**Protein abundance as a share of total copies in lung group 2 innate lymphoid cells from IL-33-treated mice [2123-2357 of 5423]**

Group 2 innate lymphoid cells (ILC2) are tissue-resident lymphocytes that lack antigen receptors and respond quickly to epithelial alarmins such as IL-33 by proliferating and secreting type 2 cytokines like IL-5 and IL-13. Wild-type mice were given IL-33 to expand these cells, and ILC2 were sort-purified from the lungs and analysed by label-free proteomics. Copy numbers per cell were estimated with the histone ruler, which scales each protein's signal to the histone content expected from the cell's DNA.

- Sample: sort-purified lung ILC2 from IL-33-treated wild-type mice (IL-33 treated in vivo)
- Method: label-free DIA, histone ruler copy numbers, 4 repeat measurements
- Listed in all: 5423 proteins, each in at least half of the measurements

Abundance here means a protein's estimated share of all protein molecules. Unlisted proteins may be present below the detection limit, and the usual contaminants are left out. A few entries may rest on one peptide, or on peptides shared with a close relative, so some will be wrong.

rank	gene	accession	protein_name	share (ppm)
2123	Papola	Q61183	Poly(A) polymerase alpha	16
2124	Glg1	Q61543	Golgi apparatus protein 1	16
2125	Eif2b4	Q61749	Translation initiation factor eIF2B subunit delta	16
2126	Akap8	Q9DBR0	A-kinase anchor protein 8	16
2127	Trmt5	Q9D0C4	tRNA (guanine(37)-N(1))-methyltransferase	16
2128	Mrpl14	Q9D1I6	Large ribosomal subunit protein uL14m	16
2129	Tpd52	Q62393	Tumor protein D52	16
2130	Vamp8	O70404	Vesicle-associated membrane protein 8	16
2131	Rgs10	Q9CQE5	Regulator of G-protein signaling 10	16
2132	Nup160	Q9Z0W3	Nuclear pore complex protein Nup160	16
2133	Hsdl2	Q2TPA8	Hydroxysteroid dehydrogenase-like protein 2	16
2134	Mrps30	Q9D0G0	Large ribosomal subunit protein mL65	16
2135	Glul	P15105	Glutamine synthetase	16
2136	Unc13d	B2RUP2	Protein unc-13 homolog D	16
2137	Nit1	Q8VDK1	Deaminated glutathione amidase	16
2138	Ctss	O70370	Cathepsin S	16
2139	Fhl3	Q9R059	Four and a half LIM domains protein 3	16
2140	Scfd1	Q8BRF7	Sec1 family domain-containing protein 1	16
2141	Elovl1	Q9JLJ5	Very long chain fatty acid elongase 1	16
2142	Nup214	Q80U93	Nuclear pore complex protein Nup214	16
2143	Itgav	P43406	Integrin alpha-V	16
2144	Aarsd1	Q3THG9	Alanyl-tRNA editing protein Aarsd1	16
2145	Mrpl46	Q9EQI8	Large ribosomal subunit protein mL46	16
2146	Gorasp2	Q99JX3	Golgi reassembly-stacking protein 2	16
2147	Nup35	Q8R4R6	Nucleoporin NUP35	16
2148	Myo1d	Q5SYD0	Unconventional myosin-Id	16
2149	Spryd4	Q91WK1	SPRY domain-containing protein 4	16
2150	Csnk1a1	Q8BK63	Casein kinase I isoform alpha	16
2151	Prkab1	Q9R078	5'-AMP-activated protein kinase subunit beta-1	16
2152	Cops7a	Q9CZ04	COP9 signalosome complex subunit 7a	16
2153	Pola2	P33611	DNA polymerase alpha subunit B	16
2154	Zfand6	Q9DCH6	AN1-type zinc finger protein 6	16
2155	Hspa4l	P48722	Heat shock 70 kDa protein 4L	16
2156	Wdr43	Q6ZQL4	WD repeat-containing protein 43	16
2157	Ube2h	P62257	Ubiquitin-conjugating enzyme E2 H	16
2158	Rcn1	Q05186	Reticulocalbin-1	16
2159	Ubqln1	Q8R317	Ubiquilin-1	16
2160	Rala	P63321	Ras-related protein Ral-A	16
2161	Pef1	Q8BFY6	Peflin	16
2162	Nup88	Q8CEC0	Nuclear pore complex protein Nup88	16
2163	Eloa	Q8CB77	Elongin-A	16
2164	Ppp2r5a	Q6PD03	Serine/threonine-protein phosphatase 2A 56 kDa regulatory subunit alpha isoform	16
2165	Osgep	Q8BWU5	tRNA N6-adenosine threonylcarbamoyltransferase	16
2166	Atp6v1c1	Q9Z1G3	V-type proton ATPase subunit C 1	16
2167	Comtd1	Q8BIG7	Catechol O-methyltransferase domain-containing protein 1	16
2168	Cbr2	P08074	Carbonyl reductase [NADPH] 2	16
2169	Dda1	Q9D9Z5	DET1- and DDB1-associated protein 1	16
2170	Ap1g1	P22892	AP-1 complex subunit gamma-1	16
2171	Nr3c1	P06537	Glucocorticoid receptor	16
2172	Ramac	Q9CQY2	RNA guanine-N7 methyltransferase activating subunit	16
2173	Ccm2	Q8K2Y9	Cerebral cavernous malformations protein 2 homolog	16
2174	Utp15	Q8C7V3	U3 small nucleolar RNA-associated protein 15 homolog	16
2175	Lamtor2	Q9JHS3	Ragulator complex protein LAMTOR2	16
2176	Mecp2	Q9Z2D6	Methyl-CpG-binding protein 2	16
2177	Thoc3	Q8VE80	THO complex subunit 3	16
2178	Vps28	Q9D1C8	Vacuolar protein sorting-associated protein 28 homolog	16
2179	Fnta	Q61239	Protein farnesyltransferase/geranylgeranyltransferase type-1 subunit alpha	16
2180	Kpna1	Q60960	Importin subunit alpha-5	16
2181	Mak16	Q8BGS0	Protein MAK16 homolog	16
2182	Tmx2	Q9D710	Thioredoxin-related transmembrane protein 2	16
2183	Oas3	Q8VI93	2'-5'-oligoadenylate synthase 3	16
2184	Mrpl22	Q8BU88	Large ribosomal subunit protein uL22m	15
2185	Pold3	Q9EQ28	DNA polymerase delta subunit 3	15
2186	Bles03	Q8VD62	UPF0696 protein C11orf68 homolog	15
2187	Dhrs7b	Q99J47	Dehydrogenase/reductase SDR family member 7B	15
2188	Twf1	Q91YR1	Twinfilin-1	15
2189	Nomo1	Q6GQT9	BOS complex subunit NOMO1	15
2190	Clpp	O88696	ATP-dependent Clp protease proteolytic subunit, mitochondrial	15
2191	Nup85	Q8R480	Nuclear pore complex protein Nup85	15
2192	Mrpl24	Q9CQ06	Large ribosomal subunit protein uL24m	15
2193	Akt1	P31750	RAC-alpha serine/threonine-protein kinase	15
2194	Emc1	Q8C7X2	ER membrane protein complex subunit 1	15
2195	Znf22	Q9ERU3	Zinc finger protein 22	15
2196	Cc2d1b	Q8BRN9	Coiled-coil and C2 domain-containing protein 1B	15
2197	Unc45a	Q99KD5	Protein unc-45 homolog A	15
2198	Nfs1	Q9Z1J3	Cysteine desulfurase	15
2199	Rab37	Q9JKM7	Ras-related protein Rab-37	15
2200	Traf1	P39428	TNF receptor-associated factor 1	15
2201	Dbt	P53395	Lipoamide acyltransferase component of branched-chain alpha-keto acid dehydrogenase complex, mitochondrial	15
2202	Slc25a22	Q9D6M3	Mitochondrial glutamate carrier 1	15
2203	Rad50	P70388	DNA repair protein RAD50	15
2204	Ube2v2	Q9D2M8	Ubiquitin-conjugating enzyme E2 variant 2	15
2205	Rab19	P35294	Ras-related protein Rab-19	15
2206	Pdk3	Q922H2	[Pyruvate dehydrogenase (acetyl-transferring)] kinase isozyme 3, mitochondrial	15
2207	Mrps21	P58059	Small ribosomal subunit protein bS21m	15
2208	Ipo9	Q91YE6	Importin-9	15
2209	Slk	O54988	STE20-like serine/threonine-protein kinase	15
2210	Ergic1	Q9DC16	Endoplasmic reticulum-Golgi intermediate compartment protein 1	15
2211	Prex1	Q69ZK0	Phosphatidylinositol 3,4,5-trisphosphate-dependent Rac exchanger 1 protein	15
2212	Nploc4	P60670	Nuclear protein localization protein 4 homolog	15
2213	Eps15l1	Q60902	Epidermal growth factor receptor substrate 15-like 1	15
2214	Nptn	P97300	Neuroplastin	15
2215	Osbpl5	Q9ER64	Oxysterol-binding protein-related protein 5	15
2216	Ube2a	Q9Z255	Ubiquitin-conjugating enzyme E2 A	15
2217	Soat1	Q61263	Sterol O-acyltransferase 1	15
2218	Crnkl1	P63154	Crooked neck-like protein 1	15
2219	Stag2	O35638	Cohesin subunit SA-2	15
2220	Galnt7	Q80VA0	N-acetylgalactosaminyltransferase 7	15
2221	Creld2	Q9CYA0	Protein disulfide isomerase Creld2	15
2222	Rad23a	P54726	UV excision repair protein RAD23 homolog A	15
2223	Cul5	Q9D5V5	Cullin-5	15
2224	Camk4	P08414	Calcium/calmodulin-dependent protein kinase type IV	15
2225	Opa1	P58281	Dynamin-like GTPase OPA1, mitochondrial	15
2226	Ireb2	Q811J3	Iron-responsive element-binding protein 2	15
2227	Nbeal2	Q6ZQA0	Neurobeachin-like protein 2	15
2228	Msra	Q9D6Y7	Mitochondrial peptide methionine sulfoxide reductase	15
2229	Mrps16	Q9CPX7	Small ribosomal subunit protein bS16m	15
2230	Abcb7	Q61102	Iron-sulfur clusters transporter ABCB7, mitochondrial	15
2231	Acsf2	Q8VCW8	Medium-chain acyl-CoA ligase ACSF2, mitochondrial	15
2232	Stk39	Q9Z1W9	STE20/SPS1-related proline-alanine-rich protein kinase	15
2233	Elac2	Q80Y81	Zinc phosphodiesterase ELAC protein 2	15
2234	Chd3	B1AR17	Chromodomain helicase DNA-binding protein 3	15
2235	Ogfr	Q99PG2	Opioid growth factor receptor	15
2236	Mrpl58	Q8R035	Large ribosomal subunit protein mL62	15
2237	Dnaja3	Q99M87	DnaJ homolog subfamily A member 3, mitochondrial	15
2238	Wbp11	Q923D5	WW domain-binding protein 11	15
2239	Elmo2	Q8BHL5	Engulfment and cell motility protein 2	15
2240	Spin1	Q61142	Spindlin-1	15
2241	Stag1	Q9D3E6	Cohesin subunit SA-1	15
2242	Zpr1	Q62384	Zinc finger protein ZPR1	15
2243	Cd2bp2	Q9CWK3	CD2 antigen cytoplasmic tail-binding protein 2	15
2244	Magt1	Q9CQY5	Dolichyl-diphosphooligosaccharide--protein glycosyltransferase subunit MAGT1	15
2245	Galk2	Q68FH4	N-acetylgalactosamine kinase	15
2246	Nubp1	Q9R060	Cytosolic Fe-S cluster assembly factor NUBP1	15
2247	Cytip	Q91VY6	Cytohesin-interacting protein	14
2248	Stk17b	Q8BG48	Serine/threonine-protein kinase 17B	14
2249	Rragc	Q99K70	Ras-related GTP-binding protein C	14
2250	Sptlc2	P97363	Serine palmitoyltransferase 2	14
2251	Ptgr3	Q8BGC4	Prostaglandin reductase-3	14
2252	Tnfaip8	Q921Z5	Tumor necrosis factor alpha-induced protein 8	14
2253	Pccb	Q99MN9	Propionyl-CoA carboxylase beta chain, mitochondrial	14
2254	Arhgap30	Q640N3	Rho GTPase-activating protein 30	14
2255	Ubxn7	Q6P5G6	UBX domain-containing protein 7	14
2256	Mrpl17	Q9D8P4	Large ribosomal subunit protein bL17m	14
2257	Ncoa5	Q91W39	Nuclear receptor coactivator 5	14
2258	Icam1	P13597	Intercellular adhesion molecule 1	14
2259	Tbl3	Q8C4J7	Transducin beta-like protein 3	14
2260	Gbp6	A0A0G2JDV3	Guanylate-binding protein 6	14
2261	Rab5b	P61021	Ras-related protein Rab-5B	14
2262	Psmf1	Q8BHL8	Proteasome inhibitor PI31 subunit	14
2263	Dnttip2	Q8R2M2	Deoxynucleotidyltransferase terminal-interacting protein 2	14
2264	Xpo7	Q9EPK7	Exportin-7	14
2265	Dok1	P97465	Docking protein 1	14
2266	Ubp1	Q811S7	Upstream-binding protein 1	14
2267	Prpf38b	Q80SY5	Pre-mRNA-splicing factor 38B	14
2268	Krtcap2	Q5RL79	Dolichyl-diphosphooligosaccharide--protein glycosyltransferase subunit KCP2	14
2269	Akap13	E9Q394	A-kinase anchor protein 13	14
2270	Dcakd	Q8BHC4	Dephospho-CoA kinase domain-containing protein	14
2271	Cmc2	Q8K199	COX assembly mitochondrial protein 2 homolog	14
2272	Ufd1	P70362	Ubiquitin recognition factor in ER-associated degradation protein 1	14
2273	Irf4	Q64287	Interferon regulatory factor 4	14
2274	Paf1	Q8K2T8	RNA polymerase II-associated factor 1 homolog	14
2275	Ppil4	Q9CXG3	Peptidyl-prolyl cis-trans isomerase-like 4	14
2276	Nck1	Q99M51	SH2/SH3 adapter protein Nck1	14
2277	H2-Q8	P14430	H-2 class I histocompatibility antigen, Q8 alpha chain	14
2278	Akr1e2	Q9DCT1	1,5-anhydro-D-fructose reductase	14
2279	Lmf2	Q8C3X8	Lipase maturation factor 2	14
2280	Chlsn	Q9CXL3	Cholesin	14
2281	Cops7b	Q8BV13	COP9 signalosome complex subunit 7b	14
2282	Map1lc3b	Q9CQV6	Microtubule-associated protein 1 light chain 3 beta	14
2283	Flot2	Q60634	Flotillin-2	14
2284	Mrps17	Q9CQE3	Small ribosomal subunit protein uS17m	14
2285	Hsdl1	Q8BTX9	Inactive hydroxysteroid dehydrogenase-like protein 1	14
2286	Tfip11	Q9ERA6	Tuftelin-interacting protein 11	14
2287	Stat5a	P42230	Signal transducer and activator of transcription 5A	14
2288	Atp6v0c	P63082	V-type proton ATPase 16 kDa proteolipid subunit c	14
2289	Bag4	Q8CI61	BAG family molecular chaperone regulator 4	14
2290	Stat4	P42228	Signal transducer and activator of transcription 4	14
2291	Traf3ip3	Q8C0G2	TRAF3-interacting JNK-activating modulator	14
2292	Man2a1	P27046	Alpha-mannosidase 2	14
2293	Il2ra	P01590	Interleukin-2 receptor subunit alpha	14
2294	Smap2	Q7TN29	Stromal membrane-associated protein 2	14
2295	Camk2d	Q6PHZ2	Calcium/calmodulin-dependent protein kinase type II subunit delta	14
2296	Cbr4	Q91VT4	3-oxoacyl-[acyl-carrier-protein] reductase	14
2297	Hdhd2	Q3UGR5	Haloacid dehalogenase-like hydrolase domain-containing protein 2	14
2298	Ints3	Q7TPD0	Integrator complex subunit 3	14
2299	Mthfd2	P18155	Bifunctional methylenetetrahydrofolate dehydrogenase/cyclohydrolase, mitochondrial	14
2300	Uhrf2	Q7TMI3	E3 ubiquitin-protein ligase UHRF2	14
2301	Sltm	Q8CH25	SAFB-like transcription modulator	14
2302	Mrpl53	Q9D1H8	Large ribosomal subunit protein mL53	14
2303	Surf6	P70279	Surfeit locus protein 6	14
2304	Cd69	P37217	Early activation antigen CD69	14
2305	Pwp1	Q99LL5	Periodic tryptophan protein 1 homolog	14
2306	Pola1	P33609	DNA polymerase alpha catalytic subunit	14
2307	Rtf1	A2AQ19	RNA polymerase-associated protein RTF1 homolog	14
2308	Arglu1	Q3UL36	Arginine and glutamate-rich protein 1	14
2309	Nme3	Q9WV85	Nucleoside diphosphate kinase 3	14
2310	Mrps26	Q80ZS3	Small ribosomal subunit protein mS26	14
2311	Ybx3	Q9JKB3	Y-box-binding protein 3	14
2312	Irf3	P70671	Interferon regulatory factor 3	14
2313	Erg28	Q9ERY9	Ergosterol biosynthetic protein 28 homolog	14
2314	Ifnb1	P01575	Interferon beta	14
2315	Tmem132a	Q922P8	Transmembrane protein 132A	14
2316	Itpr2	Q9Z329	Inositol 1,4,5-trisphosphate-gated calcium channel ITPR2	14
2317	Ndufa1	O35683	NADH dehydrogenase [ubiquinone] 1 alpha subcomplex subunit 1	14
2318	Dguok	Q9QX60	Deoxyguanosine kinase, mitochondrial	14
2319	Gatd1	Q8BFQ8	Glutamine amidotransferase-like class 1 domain-containing protein 1	14
2320	Ubxn2b	Q0KL01	UBX domain-containing protein 2B	14
2321	Cisd3	B1AR13	CDGSH iron-sulfur domain-containing protein 3, mitochondrial	14
2322	Pxn	Q8VI36	Paxillin	14
2323	Dctn6	Q9WUB4	Dynactin subunit 6	14
2324	Cnot9	Q9JKY0	CCR4-NOT transcription complex subunit 9	14
2325	Kdm1a	Q6ZQ88	Lysine-specific histone demethylase 1A	14
2326	Sirt2	Q8VDQ8	NAD-dependent protein deacetylase sirtuin-2	14
2327	Pdcd1	Q02242	Programmed cell death protein 1	13
2328	Rpia	P47968	Ribose-5-phosphate isomerase	13
2329	Vps52	Q8C754	Vacuolar protein sorting-associated protein 52 homolog	13
2330	Abhd14b	Q8VCR7	Putative protein-lysine deacylase ABHD14B	13
2331	Fgl2	P12804	Fibroleukin	13
2332	Pacs1	Q8K212	Phosphofurin acidic cluster sorting protein 1	13
2333	Ncln	Q8VCM8	BOS complex subunit NCLN	13
2334	Nip7	Q9CXK8	60S ribosome subunit biogenesis protein NIP7 homolog	13
2335	Itga4	Q00651	Integrin alpha-4	13
2336	Ppwd1	Q8CEC6	Peptidylprolyl isomerase domain and WD repeat-containing protein 1	13
2337	Cdk9	Q99J95	Cyclin-dependent kinase 9	13
2338	Coq6	Q8R1S0	Ubiquinone biosynthesis monooxygenase COQ6, mitochondrial	13
2339	Endod1	Q8C522	Endonuclease domain-containing 1 protein	13
2340	Ube2g1	P62254	Ubiquitin-conjugating enzyme E2 G1	13
2341	Pon2	Q62086	Serum paraoxonase/arylesterase 2	13
2342	Pcid2	Q8BFV2	PCI domain-containing protein 2	13
2343	Eif2b1	Q99LC8	Translation initiation factor eIF2B subunit alpha	13
2344	Cdkn1b	P46414	Cyclin-dependent kinase inhibitor 1B	13
2345	Adi1	Q99JT9	Acireductone dioxygenase	13
2346	Gclm	O09172	Glutamate--cysteine ligase regulatory subunit	13
2347	Polr2l	P62876	DNA-directed RNA polymerases I, II, and III subunit RPABC5	13
2348	Rassf5	Q5EBH1	Ras association domain-containing protein 5	13
2349	Cd84	Q18PI6	SLAM family member 5	13
2350	Gmppa	Q922H4	Mannose-1-phosphate guanylyltransferase regulatory subunit alpha	13
2351	Vat1	Q62465	Synaptic vesicle membrane protein VAT-1 homolog	13
2352	Ets1	P27577	Protein C-ets-1	13
2353	Cul1	Q9WTX6	Cullin-1	13
2354	Pik3r1	P26450	Phosphatidylinositol 3-kinase regulatory subunit alpha	13
2355	Hmbs	P22907	Porphobilinogen deaminase	13
2356	Htt	P42859	Huntingtin	13
2357	Ckb	Q04447	Creatine kinase B-type	13